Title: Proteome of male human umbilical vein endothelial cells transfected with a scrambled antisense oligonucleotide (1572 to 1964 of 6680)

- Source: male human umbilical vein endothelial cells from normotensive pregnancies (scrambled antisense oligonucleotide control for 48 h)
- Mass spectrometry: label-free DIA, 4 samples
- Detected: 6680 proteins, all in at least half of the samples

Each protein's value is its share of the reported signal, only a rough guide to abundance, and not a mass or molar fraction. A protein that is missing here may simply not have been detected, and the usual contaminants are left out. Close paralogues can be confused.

Drebrin-like protein (DBNL): 93 ppm; Succinate--CoA ligase [ADP/GDP-forming] subunit alpha, mitochondrial (SUCLG1): 93 ppm; ATP-binding cassette sub-family F member 2 (ABCF2): 93 ppm; Phosphatidylinositol 4-phosphate 3-kinase C2 domain-containing subunit alpha (PIK3C2A): 93 ppm; Protein phosphatase 1 regulatory subunit 7 (PPP1R7): 93 ppm; RRP12-like protein (RRP12): 93 ppm; Anaphase-promoting complex subunit 7 (ANAPC7): 93 ppm; Serine/threonine-protein kinase 10 (STK10): 93 ppm; Monoglyceride lipase (MGLL): 93 ppm; DDB1- and CUL4-associated factor 13 (DCAF13): 93 ppm; Putative hydrolase DDAH2 (DDAH2): 92 ppm; Dynein light chain Tctex-type 1 (DYNLT1): 92 ppm; DNA replication licensing factor MCM6 (MCM6): 92 ppm; Myb-binding protein 1A (MYBBP1A): 92 ppm; Disabled homolog 2 (DAB2): 92 ppm; H/ACA ribonucleoprotein complex subunit 1 (GAR1): 92 ppm; Prenylcysteine oxidase 1 (PCYOX1): 92 ppm; Ribosomal protein eS27-like (RPS27L): 92 ppm; Adapter molecule crk (CRK): 92 ppm.
NADP-dependent malic enzyme, mitochondrial (ME3): 92 ppm; Translation initiation factor eIF2B subunit beta (EIF2B2): 92 ppm; AP-2 complex subunit alpha-2 (AP2A2): 92 ppm; Adipose-secreted signaling protein (ADISSP): 91 ppm; Unconventional myosin-Ib (MYO1B): 91 ppm; Nuclear pore complex protein Nup205 (NUP205): 91 ppm; Solute carrier family 2, facilitated glucose transporter member 3 (SLC2A3): 91 ppm; Galactokinase (GALK1): 91 ppm; Myeloid-associated differentiation marker (MYADM): 91 ppm; Derlin-1 (DERL1): 91 ppm; Exosome complex exonuclease RRP44 (DIS3): 90 ppm; ATP-binding cassette sub-family F member 1 (ABCF1): 90 ppm; Tyrosine-protein phosphatase non-receptor type 1 (PTPN1): 90 ppm; Hydroxymethylglutaryl-CoA lyase, mitochondrial (HMGCL): 90 ppm; Nuclear receptor-binding protein (NRBP1): 90 ppm; Syntaxin-12 (STX12): 90 ppm; CAAX prenyl protease 1 homolog (ZMPSTE24): 90 ppm; Pyruvate dehydrogenase E1 component subunit alpha, somatic form, mitochondrial (PDHA1): 90 ppm; Beta-catenin-like protein 1 (CTNNBL1): 90 ppm.
COP9 signalosome complex subunit 6 (COPS6): 90 ppm; AP-1 complex subunit beta-1 (AP1B1): 90 ppm; Succinate dehydrogenase [ubiquinone] flavoprotein subunit, mitochondrial (SDHA): 90 ppm; Protein FAM98B (FAM98B): 90 ppm; DnaJ homolog subfamily B member 4 (DNAJB4): 89 ppm; BolA-like protein 2 (BOLA2): 89 ppm; Cytoskeleton-associated protein 5 (CKAP5): 89 ppm; Damage-control phosphatase ARMT1 (ARMT1): 89 ppm; Protein unc-45 homolog A (UNC45A): 89 ppm; 5'-3' exonuclease PLD3 (PLD3): 89 ppm; Selenoprotein F (SELENOF): 89 ppm; Endoplasmic reticulum-Golgi intermediate compartment protein 1 (ERGIC1): 89 ppm; Membrane-bound acylglycerophosphatidylinositol O-acyltransferase MBOAT7 (MBOAT7): 89 ppm; Choline-phosphate cytidylyltransferase A (PCYT1A): 89 ppm; Fibronectin type-III domain-containing protein 3A (FNDC3A): 89 ppm; Saccharopine dehydrogenase-like oxidoreductase (SCCPDH): 89 ppm; Tyrosine-protein phosphatase non-receptor type 12 (PTPN12): 89 ppm; Lysocardiolipin acyltransferase 1 (LCLAT1): 89 ppm; E3 ubiquitin-protein ligase TRIM47 (TRIM47): 89 ppm.
NADH dehydrogenase [ubiquinone] 1 alpha subcomplex subunit 9, mitochondrial (NDUFA9): 88 ppm; Pinin (PNN): 88 ppm; Leucine-rich repeat flightless-interacting protein 1 (LRRFIP1): 88 ppm; Protein PRRC1 (PRRC1): 88 ppm; Cytochrome b-c1 complex subunit Rieske, mitochondrial (UQCRFS1): 88 ppm; Centrosomal protein of 170 kDa (CEP170): 88 ppm; CCN family member 1 (CCN1): 88 ppm; dCTP pyrophosphatase 1 (DCTPP1): 88 ppm; NADH dehydrogenase [ubiquinone] iron-sulfur protein 8, mitochondrial (NDUFS8): 88 ppm; Cleavage stimulation factor subunit 3 (CSTF3): 88 ppm; Exosome RNA helicase MTR4 (MTREX): 88 ppm; Interferon-induced GTP-binding protein Mx2 (MX2): 88 ppm; 5'-3' exoribonuclease 2 (XRN2): 88 ppm; Golgi SNAP receptor complex member 2 (GOSR2): 88 ppm; Ubiquitin-protein ligase E3C (UBE3C): 88 ppm; Ribonuclease P protein subunit p30 (RPP30): 87 ppm; Golgin subfamily B member 1 (GOLGB1): 87 ppm; Periodic tryptophan protein 1 homolog (PWP1): 87 ppm; Small ribosomal subunit protein mS39 (PTCD3): 87 ppm.
C-terminal-binding protein 1 (CTBP1): 87 ppm; Mothers against decapentaplegic homolog 3 (SMAD3): 87 ppm; NEDD8-conjugating enzyme Ubc12 (UBE2M): 87 ppm; CDGSH iron-sulfur domain-containing protein 1 (CISD1): 87 ppm; Nicotinate phosphoribosyltransferase (NAPRT): 86 ppm; GSK3B-interacting protein (GSKIP): 86 ppm, detected in 3 of 4; Elongation factor Ts, mitochondrial (TSFM): 86 ppm; Growth/differentiation factor 15 (GDF15): 86 ppm; 28S rRNA (cytosine(4447)-C(5))-methyltransferase (NOP2): 86 ppm; Ribosomal protein eL42-like (RPL36AL): 86 ppm; Nucleobindin-1 (NUCB1): 86 ppm; 2',5'-phosphodiesterase 12 (PDE12): 86 ppm; Isocitrate dehydrogenase [NAD] subunit beta, mitochondrial (IDH3B): 86 ppm; Filamin-binding LIM protein 1 (FBLIM1): 86 ppm; ADP-ribosylation factor-like protein 3 (ARL3): 86 ppm; Interferon-induced helicase C domain-containing protein 1 (IFIH1): 86 ppm; Flap endonuclease 1 (FEN1): 86 ppm; Structural maintenance of chromosomes protein 4 (SMC4): 86 ppm; ADP-ribosylation factor 6 (ARF6): 86 ppm.
Pleiotropic regulator 1 (PLRG1): 86 ppm; Cartilage-associated protein (CRTAP): 86 ppm; S-phase kinase-associated protein 1 (SKP1): 86 ppm; Laminin subunit beta-1 (LAMB1): 86 ppm; Septin-10 (SEPTIN10): 86 ppm; Chromodomain-helicase-DNA-binding protein 4 (CHD4): 86 ppm; Peptidyl-tRNA hydrolase (PTRH1): 86 ppm; Activating signal cointegrator 1 complex subunit 3 (ASCC3): 85 ppm; Large ribosomal subunit protein uL23m (MRPL23): 85 ppm; Leucine-rich repeat-containing protein 47 (LRRC47): 85 ppm; Chaperone Ric-8A (RIC8A): 85 ppm; Flotillin-1 (FLOT1): 85 ppm; Hydroxysteroid dehydrogenase-like protein 2 (HSDL2): 85 ppm; [Pyruvate dehydrogenase [acetyl-transferring]]-phosphatase 1, mitochondrial (PDP1): 85 ppm; Large ribosomal subunit protein bL19m (MRPL19): 85 ppm; COP9 signalosome complex subunit 5 (COPS5): 85 ppm; Oxygen-dependent coproporphyrinogen-III oxidase, mitochondrial (CPOX): 85 ppm; Protein O-GlcNAcase (OGA): 85 ppm; Septin-9 (SEPTIN9): 85 ppm.
Nectin-2 (NECTIN2): 85 ppm; Sorting nexin-1 (SNX1): 85 ppm; Nuclear factor NF-kappa-B p105 subunit (NFKB1): 85 ppm; Integrin beta-4 (ITGB4): 85 ppm; Large ribosomal subunit protein eL37 (RPL37): 85 ppm; MYG1 exonuclease (MYG1): 84 ppm; Antigen peptide transporter 1 (TAP1): 84 ppm; CLIP-associating protein 1 (CLASP1): 84 ppm; Peptidyl-prolyl cis-trans isomerase FKBP9 (FKBP9): 84 ppm; Cytoplasmic dynein 1 light intermediate chain 2 (DYNC1LI2): 84 ppm; KN motif and ankyrin repeat domain-containing protein 1 (KANK1): 84 ppm; Casein kinase I isoform alpha (CSNK1A1): 84 ppm; Neuronal cell adhesion molecule (NRCAM): 84 ppm; Ras-related protein Rab-21 (RAB21): 84 ppm; Cyclin-dependent kinase 1 (CDK1): 84 ppm; DNA fragmentation factor subunit alpha (DFFA): 84 ppm; Mitogen-activated protein kinase kinase kinase kinase 4 (MAP4K4): 84 ppm; ATP synthase F(0) complex subunit e, mitochondrial (ATP5ME): 84 ppm; Lysine-specific histone demethylase 1A (KDM1A): 84 ppm.
Endophilin-A2 (SH3GL1): 84 ppm; Protein SDA1 homolog (SDAD1): 84 ppm; Peroxidasin homolog (PXDN): 84 ppm; Protein VAC14 homolog (VAC14): 84 ppm; Eukaryotic translation initiation factor 3 subunit J (EIF3J): 84 ppm; N-acetyl-D-glucosamine kinase (NAGK): 84 ppm; RNA polymerase II-associated protein 1 (RPAP1): 84 ppm; Nuclear pore glycoprotein p62 (NUP62): 83 ppm; NADH dehydrogenase [ubiquinone] 1 beta subcomplex subunit 5, mitochondrial (NDUFB5): 83 ppm; U6 snRNA-associated Sm-like protein LSm1 (LSM1): 83 ppm; Interferon-stimulated gene 20 kDa protein (ISG20): 83 ppm; Serrate RNA effector molecule homolog (SRRT): 83 ppm; Large ribosomal subunit protein mL39 (MRPL39): 83 ppm; Replication factor C subunit 4 (RFC4): 83 ppm; Golgi-resident adenosine 3',5'-bisphosphate 3'-phosphatase (BPNT2): 83 ppm; Ribosome biogenesis protein BMS1 homolog (BMS1): 83 ppm; WD repeat and FYVE domain-containing protein 1 (WDFY1): 83 ppm; Mitochondrial disaggregase (CLPB): 83 ppm; Rho guanine nucleotide exchange factor 2 (ARHGEF2): 83 ppm.
Protein DEK (DEK): 83 ppm; Serine protease HTRA1 (HTRA1): 83 ppm; Sedoheptulokinase (SHPK): 83 ppm; Mitochondrial import inner membrane translocase subunit Tim8 A (TIMM8A): 82 ppm; Eukaryotic translation initiation factor 2A (EIF2A): 82 ppm; CD166 antigen (ALCAM): 82 ppm; N-terminal kinase-like protein (SCYL1): 82 ppm; Programmed cell death protein 10 (PDCD10): 82 ppm; Dynamin-3 (DNM3): 82 ppm; Small ribosomal subunit protein mS29 (DAP3): 82 ppm; E3 ubiquitin-protein ligase TRIM22 (TRIM22): 82 ppm; Protein AF1q (MLLT11): 82 ppm; CD109 antigen (CD109): 82 ppm; Transforming growth factor-beta receptor-associated protein 1 (TGFBRAP1): 82 ppm; Cullin-4A (CUL4A): 82 ppm; Sec1 family domain-containing protein 1 (SCFD1): 82 ppm; Heme-binding protein 1 (HEBP1): 82 ppm; Junction plakoglobin (JUP): 82 ppm; Low molecular weight phosphotyrosine protein phosphatase (ACP1): 82 ppm.
Splicing factor 3B subunit 6 (SF3B6): 82 ppm; Phosphatidylinositol 4-kinase type 2-alpha (PI4K2A): 82 ppm; Probable ATP-dependent RNA helicase DDX46 (DDX46): 82 ppm; Tissue factor pathway inhibitor 2 (TFPI2): 82 ppm; Non-histone chromosomal protein HMG-14 (HMGN1): 82 ppm; Probable ATP-dependent RNA helicase DDX56 (DDX56): 82 ppm; Phospholipid hydroperoxide glutathione peroxidase GPX4 (GPX4): 82 ppm; Phosphoribosyl pyrophosphate synthase-associated protein 1 (PRPSAP1): 82 ppm; Deoxycytidylate deaminase (DCTD): 82 ppm; Chromobox protein homolog 1 (CBX1): 81 ppm; Phosphatidylinositol 4,5-bisphosphate 3-kinase catalytic subunit alpha isoform (PIK3CA): 81 ppm; Casein kinase II subunit alpha' (CSNK2A2): 81 ppm; Chromobox protein homolog 5 (CBX5): 81 ppm; MMS19 nucleotide excision repair protein homolog (MMS19): 81 ppm; WW domain-binding protein 2 (WBP2): 81 ppm; Ankyrin repeat domain-containing protein 17 (ANKRD17): 81 ppm; Non-lysosomal glucosylceramidase (GBA2): 81 ppm; Very low-density lipoprotein receptor (VLDLR): 81 ppm, detected in 3 of 4; Toll-interacting protein (TOLLIP): 81 ppm.
Serine/arginine-rich splicing factor 6 (SRSF6): 81 ppm; 28 kDa heat- and acid-stable phosphoprotein (PDAP1): 81 ppm; MAP7 domain-containing protein 1 (MAP7D1): 81 ppm; Carnitine O-palmitoyltransferase 1, liver isoform (CPT1A): 81 ppm; Ras-related protein Rab-33B (RAB33B): 81 ppm; WD repeat-containing protein 26 (WDR26): 81 ppm; Quinone oxidoreductase (CRYZ): 81 ppm; Rho GTPase-activating protein 18 (ARHGAP18): 81 ppm; ATP synthase mitochondrial F1 complex assembly factor 1 (ATPAF1): 81 ppm; DNA repair protein RAD50 (RAD50): 81 ppm; Nidogen-1 (NID1): 80 ppm; Large proline-rich protein BAG6 (BAG6): 80 ppm; Exosome complex component CSL4 (EXOSC1): 80 ppm; Exosome complex component RRP43 (EXOSC8): 80 ppm; Focal adhesion kinase 1 (PTK2): 80 ppm; Bystin (BYSL): 80 ppm; Dynamin-binding protein (DNMBP): 80 ppm; Superkiller complex protein 3 (SKIC3): 80 ppm; Protein NOXP20 (FAM114A1): 80 ppm.
Ethanolamine-phosphate cytidylyltransferase (PCYT2): 80 ppm; Histone deacetylase complex subunit SAP18 (SAP18): 80 ppm; Succinyl-CoA:3-ketoacid coenzyme A transferase 1, mitochondrial (OXCT1): 80 ppm; DNA (cytosine-5)-methyltransferase 1 (DNMT1): 80 ppm; D-dopachrome decarboxylase (DDT): 80 ppm; NADH dehydrogenase [ubiquinone] 1 alpha subcomplex subunit 2 (NDUFA2): 79 ppm; Negative elongation factor C/D (NELFCD): 79 ppm; Dolichyl-diphosphooligosaccharide--protein glycosyltransferase subunit MAGT1 (MAGT1): 79 ppm; Bis(5'-nucleosyl)-tetraphosphatase [asymmetrical] (NUDT2): 79 ppm; Hyaluronidase-2 (HYAL2): 79 ppm; U6 snRNA-associated Sm-like protein LSm6 (LSM6): 79 ppm; PDZ domain-containing protein GIPC1 (GIPC1): 79 ppm; Nuclear pore complex protein Nup160 (NUP160): 79 ppm; Structural maintenance of chromosomes protein 3 (SMC3): 79 ppm; Eukaryotic translation initiation factor 4E type 2 (EIF4E2): 79 ppm; Arfaptin-1 (ARFIP1): 79 ppm; Cleavage stimulation factor subunit 2 tau variant (CSTF2T): 78 ppm; CAP-Gly domain-containing linker protein 1 (CLIP1): 78 ppm; Inverted formin-2 (INF2): 78 ppm.
DNA-directed RNA polymerase II subunit RPB2 (POLR2B): 78 ppm; Alanyl-tRNA editing protein Aarsd1 (AARSD1): 78 ppm; DNA-directed RNA polymerase II subunit RPB3 (POLR2C): 78 ppm; Vacuolar protein-sorting-associated protein 25 (VPS25): 78 ppm; Adenosine kinase (ADK): 78 ppm; Ral GTPase-activating protein subunit alpha-2 (RALGAPA2): 78 ppm; Leukocyte surface antigen CD47 (CD47): 78 ppm; RNA-binding protein with serine-rich domain 1 (RNPS1): 78 ppm; Ras-related protein Rap-2b (RAP2B): 78 ppm; Ribulose-phosphate 3-epimerase (RPE): 78 ppm; Pyrroline-5-carboxylate reductase 2 (PYCR2): 77 ppm; Sulfotransferase 1B1 (SULT1B1): 77 ppm; UDP-glucose 4-epimerase (GALE): 77 ppm; Signal peptide peptidase (HM13): 77 ppm; HEAT repeat-containing protein 3 (HEATR3): 77 ppm; Protein SON (SON): 77 ppm; Nucleoporin p58/p45 (NUP58): 77 ppm; tRNA (guanine(26)-N(2))-dimethyltransferase (TRMT1): 77 ppm; Transcription elongation factor A protein 1 (TCEA1): 77 ppm.
Cytochrome P450 20A1 (CYP20A1): 77 ppm; DNA-directed RNA polymerases I, II, and III subunit RPABC3 (POLR2H): 77 ppm; Oxysterol-binding protein-related protein 9 (OSBPL9): 77 ppm; RNA 3'-terminal phosphate cyclase (RTCA): 77 ppm; Muscleblind-like protein 1 (MBNL1): 77 ppm; SWI/SNF-related matrix-associated actin-dependent regulator of chromatin subfamily A member 5 (SMARCA5): 77 ppm; Mitochondrial import inner membrane translocase subunit Tim13 (TIMM13): 77 ppm; 2-hydroxyacyl-CoA lyase 2 (ILVBL): 77 ppm; ATP-dependent RNA helicase DHX29 (DHX29): 77 ppm; Ubiquitin carboxyl-terminal hydrolase 15 (USP15): 76 ppm; Palmitoyl-protein thioesterase 1 (PPT1): 76 ppm; NADH-cytochrome b5 reductase 1 (CYB5R1): 76 ppm; Mitochondrial chaperone BCS1 (BCS1L): 76 ppm; Protein phosphatase inhibitor 2 (PPP1R2): 76 ppm; Charged multivesicular body protein 3 (CHMP3): 76 ppm; Large ribosomal subunit protein uL4m (MRPL4): 76 ppm; Zinc finger CCCH domain-containing protein 15 (ZC3H15): 76 ppm; DnaJ homolog subfamily C member 13 (DNAJC13): 76 ppm; Mitochondrial import receptor subunit TOM34 (TOMM34): 76 ppm.
Polypeptide N-acetylgalactosaminyltransferase 2 (GALNT2): 76 ppm; Lipase maturation factor 2 (LMF2): 76 ppm; Putative protein-lysine deacylase ABHD14B (ABHD14B): 76 ppm; DnaJ homolog subfamily C member 7 (DNAJC7): 76 ppm; Alpha-aminoadipic semialdehyde synthase, mitochondrial (AASS): 76 ppm; Signal peptidase complex subunit 3 (SPCS3): 76 ppm; Transformer-2 protein homolog alpha (TRA2A): 76 ppm; Cytochrome c oxidase subunit NDUFA4 (NDUFA4): 76 ppm; Thioredoxin, mitochondrial (TXN2): 76 ppm; Protein MAK16 homolog (MAK16): 76 ppm; Delta(24)-sterol reductase (DHCR24): 76 ppm; Developmentally-regulated GTP-binding protein 2 (DRG2): 76 ppm; Translation initiation factor eIF2B subunit gamma (EIF2B3): 75 ppm; Inositol 1,4,5-trisphosphate-gated calcium channel ITPR3 (ITPR3): 75 ppm; 26S proteasome non-ATPase regulatory subunit 10 (PSMD10): 75 ppm; Protein FAM50A (FAM50A): 75 ppm; Ubiquitin carboxyl-terminal hydrolase isozyme L5 (UCHL5): 75 ppm; Laminin subunit alpha-5 (LAMA5): 75 ppm; Huntingtin-interacting protein 1-related protein (HIP1R): 75 ppm.
Sideroflexin-3 (SFXN3): 75 ppm; Quinone oxidoreductase PIG3 (TP53I3): 75 ppm; 3-ketoacyl-CoA thiolase, mitochondrial (ACAA2): 75 ppm; DnaJ homolog subfamily C member 9 (DNAJC9): 75 ppm; Probable glutathione peroxidase 8 (GPX8): 75 ppm; Gap junction alpha-1 protein (GJA1): 75 ppm; Integrator complex subunit 1 (INTS1): 75 ppm; Thyroid hormone receptor-associated protein 3 (THRAP3): 75 ppm; U2 small nuclear ribonucleoprotein B'' (SNRPB2): 75 ppm; Galactosylgalactosylxylosylprotein 3-beta-glucuronosyltransferase 3 (B3GAT3): 75 ppm; Low-density lipoprotein receptor-related protein 8 (LRP8): 75 ppm; Cadherin-13 (CDH13): 75 ppm; Guanine nucleotide-exchange factor SEC12 (PREB): 74 ppm; Prolyl 3-hydroxylase OGFOD1 (OGFOD1): 74 ppm; Protein TFG (TFG): 74 ppm; WD repeat-containing protein 75 (WDR75): 74 ppm; Thioredoxin reductase 2, mitochondrial (TXNRD2): 74 ppm; Gamma-glutamylcyclotransferase (GGCT): 74 ppm; U2 snRNP-associated SURP motif-containing protein (U2SURP): 74 ppm.
Ubiquitin-like modifier-activating enzyme 6 (UBA6): 74 ppm; Nuclear pore complex protein Nup98-Nup96 (NUP98): 74 ppm; Delta-1-pyrroline-5-carboxylate dehydrogenase, mitochondrial (ALDH4A1): 74 ppm; Heat shock factor-binding protein 1 (HSBP1): 74 ppm; Cytochrome c oxidase subunit 6B1 (COX6B1): 74 ppm; Small ribosomal subunit protein mS31 (MRPS31): 74 ppm; Myc box-dependent-interacting protein 1 (BIN1): 74 ppm; Ras-related protein Rap-1b (RAP1B): 74 ppm; Cleavage stimulation factor subunit 1 (CSTF1): 74 ppm; Proteasome assembly chaperone 4 (PSMG4): 73 ppm; tRNA (cytidine(32)/guanosine(34)-2'-O)-methyltransferase (FTSJ1): 73 ppm; Sphingolipid delta(4)-desaturase DES1 (DEGS1): 73 ppm; Nuclear pore complex protein Nup214 (NUP214): 73 ppm; Peptidyl-prolyl cis-trans isomerase E (PPIE): 73 ppm; Mitotic checkpoint protein BUB3 (BUB3): 73 ppm; NADH-ubiquinone oxidoreductase 75 kDa subunit, mitochondrial (NDUFS1): 73 ppm; NADPH--cytochrome P450 reductase (POR): 73 ppm; AP-3 complex subunit delta-1 (AP3D1): 73 ppm; Sterile alpha motif domain-containing protein 9-like (SAMD9L): 73 ppm.
Myosin light chain kinase, smooth muscle (MYLK): 73 ppm; E3 ubiquitin-protein ligase ZNF598 (ZNF598): 73 ppm; STE20-like serine/threonine-protein kinase (SLK): 73 ppm; m7GpppX diphosphatase (DCPS): 72 ppm; Nucleolysin TIAR (TIAL1): 72 ppm; U5 small nuclear ribonucleoprotein 40 kDa protein (SNRNP40): 72 ppm; Hydroxyacylglutathione hydrolase, mitochondrial (HAGH): 72 ppm; Protein HTATIP2 (HTATIP2): 72 ppm; Protein BUD31 homolog (BUD31): 72 ppm; Colorectal mutant cancer protein (MCC): 72 ppm; ATP synthase peripheral stalk subunit F6, mitochondrial (ATP5PF): 72 ppm; TBC1 domain family member 4 (TBC1D4): 72 ppm; Thimet oligopeptidase (THOP1): 72 ppm; Small ribosomal subunit protein bS21m (MRPS21): 72 ppm; General vesicular transport factor p115 (USO1): 72 ppm; Histone acetyltransferase type B catalytic subunit (HAT1): 72 ppm; Polymerase delta-interacting protein 2 (POLDIP2): 72 ppm; Gem-associated protein 5 (GEMIN5): 72 ppm; Dual E2 ubiquitin-conjugating enzyme/E3 ubiquitin-protein ligase BIRC6 (BIRC6): 72 ppm.
Mannose-1-phosphate guanylyltransferase regulatory subunit alpha (GMPPA): 72 ppm; RNA-binding protein 14 (RBM14): 72 ppm; LIM domain and actin-binding protein 1 (LIMA1): 72 ppm; Erlin-2 (ERLIN2): 71 ppm; Calcineurin subunit B type 1 (PPP3R1): 71 ppm; RNA-binding protein 4 (RBM4): 71 ppm; Nuclear mitotic apparatus protein 1 (NUMA1): 71 ppm; General transcription factor IIF subunit 2 (GTF2F2): 71 ppm; Trafficking protein particle complex subunit 1 (TRAPPC1): 71 ppm; cAMP-dependent protein kinase catalytic subunit beta (PRKACB): 71 ppm; Ribonuclease H2 subunit C (RNASEH2C): 71 ppm; Ubiquilin-1 (UBQLN1): 71 ppm; ATP-dependent Clp protease proteolytic subunit, mitochondrial (CLPP): 71 ppm; Trafficking protein particle complex subunit 2-like protein (TRAPPC2L): 71 ppm; Gasdermin-D (GSDMD): 71 ppm; Leucine-zipper-like transcriptional regulator 1 (LZTR1): 71 ppm; MOB kinase activator 1B (MOB1B): 71 ppm; Actin-histidine N-methyltransferase (SETD3): 71 ppm; PALM2-AKAP2 fusion protein (PALM2AKAP2): 71 ppm.
MTOR-associated protein MEAK7 (MEAK7): 70 ppm; ATP-dependent RNA helicase DDX3Y (DDX3Y): 70 ppm; tRNA (guanine-N(7)-)-methyltransferase (METTL1): 70 ppm; Vacuolar protein sorting-associated protein 18 homolog (VPS18): 70 ppm; Nuclear protein localization protein 4 homolog (NPLOC4): 70 ppm; Cysteine-rich protein 2 (CRIP2): 70 ppm; Aldehyde dehydrogenase family 16 member A1 (ALDH16A1): 70 ppm; Probable RNA-binding protein 19 (RBM19): 70 ppm; Translocator protein (TSPO): 70 ppm; Activity-dependent neuroprotector homeobox protein (ADNP): 70 ppm; Opioid growth factor receptor (OGFR): 70 ppm; E3 UFM1-protein ligase 1 (UFL1): 70 ppm; Immunoglobulin-binding protein 1 (IGBP1): 70 ppm; Growth factor receptor-bound protein 2 (GRB2): 70 ppm; Serine palmitoyltransferase 1 (SPTLC1): 70 ppm; Vesicle-associated membrane protein 2 (VAMP2): 70 ppm; Pyridoxal-dependent decarboxylase domain-containing protein 1 (PDXDC1): 70 ppm; Complement decay-accelerating factor (CD55): 70 ppm; OCIA domain-containing protein 1 (OCIAD1): 70 ppm.
Trafficking protein particle complex subunit 10 (TRAPPC10): 70 ppm; GPI-anchor transamidase component PIGS (PIGS): 70 ppm; Protein phosphatase methylesterase 1 (PPME1): 70 ppm; Cyclin-dependent kinase 12 (CDK12): 70 ppm; Serine/threonine-protein phosphatase 2A 56 kDa regulatory subunit delta isoform (PPP2R5D): 70 ppm; ATP-dependent RNA helicase DDX50 (DDX50): 69 ppm; Pentraxin-related protein PTX3 (PTX3): 69 ppm; Protein FAM162A (FAM162A): 69 ppm; Intraflagellar transport protein 25 homolog (IFT25): 69 ppm; V-type proton ATPase subunit H (ATP6V1H): 69 ppm; Adenylate kinase isoenzyme 6 (AK6): 69 ppm; Scaffold attachment factor B2 (SAFB2): 69 ppm; 1-phosphatidylinositol 4,5-bisphosphate phosphodiesterase beta-3 (PLCB3): 69 ppm.